Os09g0544900, Os09g0544900 protein, Oryza sativa

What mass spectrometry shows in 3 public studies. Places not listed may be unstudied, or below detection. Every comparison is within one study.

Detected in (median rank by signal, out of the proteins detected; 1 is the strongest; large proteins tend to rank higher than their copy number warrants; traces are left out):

- seedling [#2100 of 4200 (1 study)]
- leaf [#3000 of 7000 (2 studies, 2700 to 3300)]
- seed [#3000 of 6000 (1 study)]